## GSTA4 (Glutathione S-transferase A4), Bos taurus

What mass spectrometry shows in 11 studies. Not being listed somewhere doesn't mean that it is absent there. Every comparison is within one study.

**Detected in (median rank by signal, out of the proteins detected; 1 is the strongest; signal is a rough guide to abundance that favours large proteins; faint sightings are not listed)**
anterior pituitary; #700 of 3800 (1 study)
vitreous humor; #420 of 1200 (1 study)
submandibular gland; #720 of 3100 (1 study)
testis; #1200 of 4400 (1 study)
skeletal muscle; #640 of 940 (1 study)
kidney; #2200 of 5200 (1 study)
granulosa cells; #2000 of 4100 (1 study)
arcuate nucleus; #2400 of 4300 (1 study)
myoblasts; #3300 of 4800 (1 study)

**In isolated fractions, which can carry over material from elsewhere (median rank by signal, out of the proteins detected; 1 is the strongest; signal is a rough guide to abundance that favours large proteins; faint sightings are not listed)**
lens cortex, insoluble fraction; #210 of 800 (1 study)

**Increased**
small extracellular vesicles isolated by ultracentrifugation from foetal bovine serum; heat inactivation after EV depletion vs no heat inactivation: 3.1x (n=3)
small extracellular vesicles isolated by ultracentrifugation from foetal bovine serum; heat inactivation after EV depletion vs heat inactivation before EV depletion: 1.7x (n=3)
primary bovine myoblast lines derived from skeletal muscle and expanded in culture; conventional differentiation medium vs undifferentiated myoblasts in myoblast medium: 1.5x (n=2)

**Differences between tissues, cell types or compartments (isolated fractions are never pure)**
insoluble fraction of lens cortex fiber cells from bovine lenses; outer cortex region 2 vs inner cortex: 1.8x lower (n=4)